== dsbA Thiol:disulfide interchange protein DsbA in Bordetella pertussis ==

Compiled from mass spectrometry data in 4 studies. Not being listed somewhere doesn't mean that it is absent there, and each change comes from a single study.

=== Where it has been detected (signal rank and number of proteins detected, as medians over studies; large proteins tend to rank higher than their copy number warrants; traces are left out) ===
- cultured cells | no. 160 of 1500 (4 studies, 60 to 310)

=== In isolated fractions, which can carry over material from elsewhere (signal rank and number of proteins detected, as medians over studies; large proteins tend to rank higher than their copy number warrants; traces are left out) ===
- cultured cells, culture medium | no. 21 of 710 (1 study)

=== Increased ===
- hfq deletion vs wild type, both in iron-replete medium [Bordetella pertussis Tohama I cultured in Steiner-Scholte medium]: 2.4x (n=4)
- iron-depleted vs iron-replete medium, wild type [Bordetella pertussis Tohama I cultured in Steiner-Scholte medium]: 4.4x (n=4)

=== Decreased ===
- hfq deletion vs wild type, both in iron-depleted medium [Bordetella pertussis Tohama I cultured in Steiner-Scholte medium]: 2.6x (n=4)
- 50 mM MgSO4 modulating conditions vs non-modulating conditions, in wild type [Bordetella pertussis Tohama I cells grown in Stainer-Scholte medium]: 3x (n=5)